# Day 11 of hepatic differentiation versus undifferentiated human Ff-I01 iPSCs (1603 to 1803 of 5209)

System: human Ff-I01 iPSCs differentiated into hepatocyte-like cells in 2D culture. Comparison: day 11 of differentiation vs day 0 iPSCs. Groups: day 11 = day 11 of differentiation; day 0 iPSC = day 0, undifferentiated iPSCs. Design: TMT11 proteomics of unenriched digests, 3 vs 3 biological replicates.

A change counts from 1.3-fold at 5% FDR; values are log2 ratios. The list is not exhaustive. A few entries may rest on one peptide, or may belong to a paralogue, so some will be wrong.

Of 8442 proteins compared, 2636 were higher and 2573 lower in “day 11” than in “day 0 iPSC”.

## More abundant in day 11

| Symbol | Description | Log2 ratio | Replicates agreeing | q |
| --- | --- | --- | --- | --- |
| LEMD3 | Inner nuclear membrane protein Man1 | +1.6 | 3/3 | 0.0001 |
| SLC25A28 | Mitoferrin-2 | +1.6 | 3/3 | 0.002 |
| C18orf32 | UPF0729 protein C18orf32 | +1.6 | 3/3 | 0.0002 |
| ASAH1 | Acid ceramidase | +1.6 | 3/3 | 0.0002 |
| HM13 | Signal peptide peptidase | +1.6 | 3/3 | 0.0002 |
| HSPA5 | Endoplasmic reticulum chaperone BiP | +1.6 | 3/3 | 0.0001 |
| GALNT12 | Polypeptide N-acetylgalactosaminyltransferase 12 | +1.6 | 3/3 | 0.0006 |
| FOXA2 | Hepatocyte nuclear factor 3-beta | +1.6 | 2/2 | 0.02 |
| AHNAK2 | Protein AHNAK2 | +1.6 | 3/3 | 0.0006 |
| ADCY6 | Adenylate cyclase type 6 | +1.6 | 3/3 | 0.0005 |
| GRAMD4 | GRAM domain-containing protein 4 | +1.6 | 3/3 | 0.0003 |
| SCAMP2 | Secretory carrier-associated membrane protein 2 | +1.6 | 3/3 | 0.0002 |
| ANPEP | Aminopeptidase N | +1.6 | 3/3 | 0.005 |
| NRIP1 | Nuclear receptor-interacting protein 1 | +1.6 | 3/3 | 0.003 |
| ATP2B1 | Plasma membrane calcium-transporting ATPase 1 | +1.6 | 3/3 | 7e-05 |
| GALNS | N-acetylgalactosamine-6-sulfatase | +1.6 | 3/3 | 0.0001 |
| TNFRSF19 | Tumor necrosis factor receptor superfamily member 19 | +1.6 | 2/2 | 0.008 |
| SERPINH1 | Serpin H1 | +1.6 | 3/3 | 0.0003 |
| DERL2 | Derlin-2 | +1.6 | 3/3 | 0.0005 |
| RHOG | Rho-related GTP-binding protein RhoG | +1.6 | 3/3 | 0.0001 |
| TMEM192 | Transmembrane protein 192 | +1.6 | 3/3 | 0.0002 |
| ZBTB10 | Zinc finger and BTB domain-containing protein 10 | +1.6 | 3/3 | 0.0001 |
| LRP10 | Low-density lipoprotein receptor-related protein 10 | +1.6 | 3/3 | 0.003 |
| ECI1 | Enoyl-CoA delta isomerase 1, mitochondrial | +1.6 | 3/3 | 0.0001 |
| SRPRB | Signal recognition particle receptor subunit beta | +1.6 | 3/3 | 0.0001 |
| TMX3 | Protein disulfide-isomerase TMX3 | +1.6 | 3/3 | 0.0002 |
| DOLPP1 | Dolichyldiphosphatase 1 | +1.6 | 3/3 | 0.001 |
| RHBDF1 | Inactive rhomboid protein 1 | +1.6 | 3/3 | 0.0007 |
| ITGA3 | Integrin alpha-3 | +1.6 | 3/3 | 0.0009 |
| RMND1 | Required for meiotic nuclear division protein 1 homolog | +1.6 | 3/3 | 0.0003 |
| ATP13A1 | Endoplasmic reticulum transmembrane helix translocase | +1.6 | 3/3 | 8e-05 |
| GGH | Gamma-glutamyl hydrolase | +1.6 | 3/3 | 0.0001 |
| RAP2A | Ras-related protein Rap-2a | +1.6 | 3/3 | 0.001 |
| CERS4 | Ceramide synthase 4 | +1.6 | 3/3 | 0.002 |
| MANF | Mesencephalic astrocyte-derived neurotrophic factor | +1.6 | 3/3 | 0.0001 |
| MYO9A | Unconventional myosin-IXa | +1.6 | 3/3 | 0.0005 |
| RRBP1 | Ribosome-binding protein 1 | +1.6 | 3/3 | 0.0001 |
| AK4 | Adenylate kinase 4, mitochondrial | +1.6 | 3/3 | 0.0004 |
| PGRMC1 | Membrane-associated progesterone receptor component 1 | +1.6 | 3/3 | 0.0002 |
| NECTIN2 | Nectin-2 | +1.6 | 3/3 | 0.0003 |
| PRCP | Lysosomal Pro-X carboxypeptidase | +1.6 | 3/3 | 0.0001 |
| MPDU1 | Mannose-P-dolichol utilization defect 1 protein | +1.6 | 3/3 | 0.0004 |
| TMED4 | Transmembrane emp24 domain-containing protein 4 | +1.6 | 3/3 | 0.0001 |
| VKORC1 | Vitamin K epoxide reductase complex subunit 1 | +1.6 | 3/3 | 0.0006 |
| SLC30A1 | Proton-coupled zinc antiporter SLC30A1 | +1.6 | 3/3 | 0.0002 |
| RETSAT | All-trans-retinol 13,14-reductase | +1.6 | 3/3 | 0.0001 |
| TMEM199 | Transmembrane protein 199 | +1.6 | 3/3 | 0.0005 |
| KRT18 | Keratin, type I cytoskeletal 18 | +1.6 | 3/3 | 0.0001 |
| FYN | Tyrosine-protein kinase Fyn | +1.6 | 3/3 | 0.0002 |
| BORCS8 | BLOC-1-related complex subunit 8 | +1.6 | 3/3 | 0.0002 |
| SLC31A1 | High affinity copper uptake protein 1 | +1.6 | 3/3 | 0.0008 |
| SSR4 | Translocon-associated protein subunit delta | +1.6 | 3/3 | 0.0003 |
| SCCPDH | Saccharopine dehydrogenase-like oxidoreductase | +1.6 | 3/3 | 9e-05 |
| ITM2B | Integral membrane protein 2B | +1.6 | 3/3 | 0.003 |
| DHRS2 | Dehydrogenase/reductase SDR family member 2, mitochondrial | +1.6 | 3/3 | 0.0003 |
| SLC39A14 | Metal cation symporter ZIP14 | +1.6 | 3/3 | 0.0004 |
| SQOR | Sulfide:quinone oxidoreductase, mitochondrial | +1.6 | 3/3 | 0.001 |
| EFCAB14 | EF-hand calcium-binding domain-containing protein 14 | +1.6 | 3/3 | 0.0004 |
| NUAK2 | NUAK family SNF1-like kinase 2 | +1.6 | 2/2 | 0.03 |
| MMGT1 | ER membrane protein complex subunit 5 | +1.6 | 3/3 | 0.0003 |
| CRAT | Carnitine O-acetyltransferase | +1.6 | 3/3 | 0.0001 |
| FAM83F | Protein FAM83F | +1.6 | 3/3 | 0.001 |
| GNA13 | Guanine nucleotide-binding protein subunit alpha-13 | +1.6 | 3/3 | 0.0002 |
| TRIM13 | E3 ubiquitin-protein ligase TRIM13 | +1.6 | 3/3 | 0.0008 |
| RPN2 | Dolichyl-diphosphooligosaccharide--protein glycosyltransferase subunit 2 | +1.6 | 3/3 | 0.0001 |
| TXNDC11 | Thioredoxin domain-containing protein 11 | +1.6 | 3/3 | 0.003 |
| DENND2B | DENN domain-containing protein 2B | +1.6 | 3/3 | 0.0004 |
| ZNF614 | Zinc finger protein 614 | +1.6 | 2/2 | 0.01 |
| GRN | Progranulin | +1.6 | 3/3 | 0.0001 |
| GATM | Glycine amidinotransferase, mitochondrial | +1.6 | 3/3 | 0.005 |
| CISD2 | CDGSH iron-sulfur domain-containing protein 2 | +1.6 | 3/3 | 0.0001 |
| GCHFR | GTP cyclohydrolase 1 feedback regulatory protein | +1.6 | 3/3 | 0.0006 |
| CNNM4 | Metal transporter CNNM4 | +1.6 | 3/3 | 0.0003 |
| SLC27A3 | Long-chain fatty acid transport protein 3 | +1.6 | 3/3 | 0.001 |
| NR0B1 | Nuclear receptor subfamily 0 group B member 1 | +1.6 | 3/3 | 0.001 |
| STX17 | Syntaxin-17 | +1.6 | 3/3 | 0.0002 |
| MPC2 | Mitochondrial pyruvate carrier 2 | +1.6 | 3/3 | 0.0006 |
| ATP2B3 | Plasma membrane calcium-transporting ATPase 3 | +1.6 | 3/3 | 0.0005 |
| GDPD1 | Lysophospholipase D GDPD1 | +1.6 | 3/3 | 0.0003 |
| ZNF646 | Zinc finger protein 646 | +1.6 | 3/3 | 0.02 |
| RND1 | Rho-related GTP-binding protein Rho6 | +1.6 | 2/2 | 0.007 |
| LHFPL2 | LHFPL tetraspan subfamily member 2 protein | +1.6 | 3/3 | 0.001 |
| PLXNA2 | Plexin-A2 | +1.6 | 3/3 | 0.0004 |
| RCE1 | CAAX prenyl protease 2 | +1.6 | 3/3 | 0.0005 |
| BNIP3 | BCL2/adenovirus E1B 19 kDa protein-interacting protein 3 | +1.6 | 2/2 | 0.02 |
| F11R | Junctional adhesion molecule A | +1.5 | 3/3 | 0.0004 |
| ITFG1 | T-cell immunomodulatory protein | +1.5 | 3/3 | 0.0003 |
| SELK | Selenoprotein K | +1.5 | 3/3 | 0.0004 |
| ZFPM1 | Zinc finger protein ZFPM1 | +1.5 | 3/3 | 0.001 |
| ANO6 | Anoctamin-6 | +1.5 | 3/3 | 0.0003 |
| RNF19A | E3 ubiquitin-protein ligase RNF19A | +1.5 | 2/2 | 0.01 |
| GPR180 | Integral membrane protein GPR180 | +1.5 | 3/3 | 0.002 |
| CISD1 | CDGSH iron-sulfur domain-containing protein 1 | +1.5 | 3/3 | 0.0005 |
| GOLGA2 | Golgin subfamily A member 2 | +1.5 | 3/3 | 0.0001 |
| SLC39A8 | Metal cation symporter ZIP8 | +1.5 | 3/3 | 0.02 |
| KIAA1324L | UPF0577 protein KIAA1324-like | +1.5 | 3/3 | 0.0005 |
| ZCCHC24 | Zinc finger CCHC domain-containing protein 24 | +1.5 | 3/3 | 0.001 |
| HACD3 | Very-long-chain (3R)-3-hydroxyacyl-CoA dehydratase 3 | +1.5 | 3/3 | 0.0001 |
| C16orf58 | RUS1 family protein C16orf58 | +1.5 | 3/3 | 0.0003 |
| ATP6V0D1 | V-type proton ATPase subunit d 1 | +1.5 | 3/3 | 0.0002 |
| CNNM3 | Metal transporter CNNM3 | +1.5 | 3/3 | 0.0006 |

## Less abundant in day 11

| Gene | Description | Log2 ratio | Replicates agreeing | q |
| --- | --- | --- | --- | --- |
| CBWD2 | COBW domain-containing protein 1 | -1.4 | 3/3 | 0.0004 |
| MDN1 | Midasin | -1.4 | 3/3 | 0.0001 |
| PSME3 | Proteasome activator complex subunit 3 | -1.4 | 3/3 | 0.0002 |
| CARS1 | Cysteine--tRNA ligase, cytoplasmic | -1.4 | 3/3 | 0.0001 |
| PPIL3 | Peptidyl-prolyl cis-trans isomerase | -1.4 | 3/3 | 0.0002 |
| CDC16 | Cell division cycle protein 16 homolog | -1.4 | 3/3 | 0.0001 |
| PAN2 | PAN2-PAN3 deadenylation complex catalytic subunit PAN2 | -1.4 | 3/3 | 0.0005 |
| TRMT112 | Multifunctional methyltransferase subunit TRM112-like protein | -1.3 | 3/3 | 0.0005 |
| PGD | 6-phosphogluconate dehydrogenase, decarboxylating | -1.3 | 3/3 | 0.0002 |
| NCAPH2 | Condensin-2 complex subunit H2 | -1.3 | 3/3 | 0.001 |
| TTC1 | Tetratricopeptide repeat protein 1 | -1.3 | 3/3 | 0.0002 |
| ASPM | Abnormal spindle-like microcephaly-associated protein | -1.3 | 3/3 | 0.004 |
| NAA25 | N-alpha-acetyltransferase 25, NatB auxiliary subunit | -1.3 | 3/3 | 0.0003 |
| METTL8 | Methyltransferase-like protein 8 | -1.3 | 2/2 | 0.005 |
| ZBTB3 | Zinc finger and BTB domain-containing protein 3 | -1.3 | 3/3 | 0.004 |
| AHSA1 | Activator of 90 kDa heat shock protein ATPase homolog 1 | -1.3 | 3/3 | 0.0002 |
| LZTFL1 | Leucine zipper transcription factor-like protein 1 | -1.3 | 3/3 | 0.0002 |
| DYNLT1 | Dynein light chain Tctex-type 1 | -1.3 | 3/3 | 0.0002 |
| LOXL2 | Lysyl oxidase homolog 2 | -1.3 | 3/3 | 0.006 |
| NAA15 | N-alpha-acetyltransferase 15, NatA auxiliary subunit | -1.3 | 3/3 | 0.0003 |
| GMDS | GDP-mannose 4,6 dehydratase | -1.3 | 3/3 | 0.001 |
| LAP3 | Cytosol aminopeptidase | -1.3 | 3/3 | 0.0001 |
| TPMT | Thiopurine S-methyltransferase | -1.3 | 3/3 | 0.0006 |
| STRAP | Serine-threonine kinase receptor-associated protein | -1.3 | 3/3 | 0.0002 |
| WDR77 | Methylosome protein WDR77 | -1.3 | 3/3 | 0.0003 |
| RIDA | 2-iminobutanoate/2-iminopropanoate deaminase | -1.3 | 3/3 | 0.0002 |
| NSUN6 | tRNA (cytosine(72)-C(5))-methyltransferase NSUN6 | -1.3 | 3/3 | 0.0004 |
| ACTMAP | Actin maturation protease | -1.3 | 2/2 | 0.02 |
| ARIH1 | E3 ubiquitin-protein ligase ARIH1 | -1.3 | 3/3 | 0.0005 |
| MTPN | Myotrophin | -1.3 | 3/3 | 0.001 |
| BCCIP | BRCA2 and CDKN1A-interacting protein | -1.3 | 3/3 | 0.0002 |
| N4BP3 | NEDD4-binding protein 3 | -1.3 | 3/3 | 0.0007 |
| MMS19 | MMS19 nucleotide excision repair protein homolog | -1.3 | 3/3 | 0.0001 |
| PSMB2 | Proteasome subunit beta type-2 | -1.3 | 3/3 | 0.0003 |
| ZNRD2 | Protein ZNRD2 | -1.3 | 3/3 | 0.0007 |
| GLO1 | Lactoylglutathione lyase | -1.3 | 3/3 | 0.0006 |
| C12orf43 | Protein CUSTOS | -1.3 | 3/3 | 0.0002 |
| NAA10 | N-alpha-acetyltransferase 10 | -1.3 | 3/3 | 0.0003 |
| PDCD5 | Programmed cell death protein 5 | -1.3 | 3/3 | 0.0003 |
| OARD1 | O-acetyl-ADP-ribose deacetylase 1 | -1.3 | 3/3 | 0.0002 |
| UCHL3 | Ubiquitin carboxyl-terminal hydrolase isozyme L3 | -1.3 | 3/3 | 0.0006 |
| DNPH1 | 2-deoxynucleoside 5-phosphate N-hydrolase 1 | -1.3 | 3/3 | 0.0003 |
| DNMT1 | DNA (cytosine-5)-methyltransferase 1 | -1.3 | 3/3 | 0.0004 |
| GSPT1 | Eukaryotic peptide chain release factor GTP-binding subunit ERF3A | -1.3 | 3/3 | 0.0002 |
| CCDC6 | Coiled-coil domain-containing protein 6 | -1.3 | 3/3 | 0.0002 |
| LSM14B | Protein LSM14 homolog B | -1.3 | 3/3 | 0.0003 |
| NDOR1 | NADPH-dependent diflavin oxidoreductase 1 | -1.3 | 3/3 | 0.003 |
| MIF4GD | MIF4G domain-containing protein | -1.3 | 2/2 | 0.003 |
| SH3GLB2 | Endophilin-B2 | -1.3 | 3/3 | 0.0003 |
| CBR1 | Carbonyl reductase [NADPH] 1 | -1.3 | 3/3 | 0.0003 |
| UBE2D1 | Ubiquitin-conjugating enzyme E2 D1 | -1.3 | 3/3 | 0.0009 |
| UBLCP1 | Ubiquitin-like domain-containing CTD phosphatase 1 | -1.3 | 3/3 | 0.0008 |
| XRCC3 | DNA repair protein XRCC3 | -1.3 | 2/2 | 0.03 |
| CZIB | CXXC motif containing zinc binding protein | -1.3 | 3/3 | 0.0004 |
| SET | Protein SET | -1.3 | 3/3 | 0.0002 |
| CSTB | Cystatin-B | -1.3 | 3/3 | 0.001 |
| NACC1 | Nucleus accumbens-associated protein 1 | -1.3 | 3/3 | 0.0002 |
| PTPN11 | Tyrosine-protein phosphatase non-receptor type 11 | -1.3 | 3/3 | 0.0004 |
| GPCPD1 | Glycerophosphocholine phosphodiesterase GPCPD1 | -1.3 | 3/3 | 0.0006 |
| XPO5 | Exportin-5 | -1.3 | 3/3 | 0.0002 |
| ARMC9 | LisH domain-containing protein ARMC9 | -1.3 | 3/3 | 0.0004 |
| NAB2 | NGFI-A-binding protein 2 | -1.3 | 3/3 | 0.0006 |
| PPP6R3 | Serine/threonine-protein phosphatase 6 regulatory subunit 3 | -1.3 | 3/3 | 0.0003 |
| BDH2 | Dehydrogenase/reductase SDR family member 6 | -1.3 | 3/3 | 0.001 |
| VLDLR | Very low-density lipoprotein receptor | -1.3 | 3/3 | 0.001 |
| SKP2 | S-phase kinase-associated protein 2 | -1.3 | 3/3 | 0.007 |
| NUDT11 | Diphosphoinositol polyphosphate phosphohydrolase 3-beta | -1.3 | 3/3 | 0.0002 |
| CTH | Cystathionine gamma-lyase | -1.3 | 3/3 | 0.0002 |
| PARK7 | Parkinson disease protein 7 | -1.3 | 3/3 | 0.0006 |
| NUDT5 | ADP-sugar pyrophosphatase | -1.3 | 3/3 | 0.0003 |
| GEMIN5 | Gem-associated protein 5 | -1.3 | 3/3 | 0.0002 |
| PPME1 | Protein phosphatase methylesterase 1 | -1.3 | 3/3 | 0.0005 |
| ZNF330 | Zinc finger protein 330 | -1.3 | 3/3 | 0.001 |
| PMVK | Phosphomevalonate kinase | -1.3 | 3/3 | 0.0002 |
| METTL18 | Histidine protein methyltransferase 1 homolog | -1.3 | 3/3 | 0.007 |
| PHYH | Phytanoyl-CoA dioxygenase, peroxisomal | -1.3 | 3/3 | 0.0003 |
| TKFC | Triokinase/FMN cyclase | -1.3 | 3/3 | 0.0006 |
| NLN | Neurolysin, mitochondrial | -1.3 | 3/3 | 0.0001 |
| ATG3 | Ubiquitin-like-conjugating enzyme ATG3 | -1.3 | 3/3 | 0.0002 |
| CHRAC1 | Chromatin accessibility complex protein 1 | -1.3 | 3/3 | 0.0005 |
| CEP97 | Centrosomal protein of 97 kDa | -1.3 | 3/3 | 0.004 |
| PPP5C | Serine/threonine-protein phosphatase | -1.3 | 3/3 | 0.0004 |
| NOS1AP | Carboxyl-terminal PDZ ligand of neuronal nitric oxide synthase protein | -1.3 | 3/3 | 0.0008 |
| SUPT16H | FACT complex subunit SPT16 | -1.3 | 3/3 | 0.0002 |
| NIBAN2 | Protein Niban 2 | -1.3 | 3/3 | 0.0003 |
| HAUS2 | HAUS augmin-like complex subunit 2 | -1.3 | 3/3 | 0.004 |
| VARS | Valine--tRNA ligase | -1.3 | 3/3 | 0.0002 |
| RNF141 | RING finger protein 141 | -1.3 | 2/2 | 0.006 |
| RNF25 | E3 ubiquitin-protein ligase RNF25 | -1.3 | 3/3 | 0.0009 |
| RWDD4 | RWD domain-containing protein 4 | -1.3 | 3/3 | 0.0006 |
| BOD1 | Biorientation of chromosomes in cell division protein 1 | -1.3 | 3/3 | 0.0003 |
| NIF3L1 | NIF3-like protein 1 | -1.3 | 3/3 | 0.0002 |
| PTMA | Prothymosin alpha | -1.3 | 3/3 | 0.002 |
| DUSP23 | Dual specificity protein phosphatase 23 | -1.3 | 3/3 | 0.0002 |
| HLA-A | HLA class I histocompatibility antigen, A alpha chain | -1.3 | 3/3 | 0.0002 |
| MOB3B | MOB kinase activator 3B | -1.3 | 3/3 | 0.003 |
| GNPDA1 | Glucosamine-6-phosphate deaminase 1 | -1.3 | 3/3 | 0.0005 |
| TCEAL8 | Transcription elongation factor A protein-like 8 | -1.3 | 2/2 | 0.02 |
| MTMR2 | Phosphatidylinositol-3,5-bisphosphate 3-phosphatase MTMR2 | -1.3 | 3/3 | 0.001 |
| MMS22L | Protein MMS22-like | -1.3 | 3/3 | 0.003 |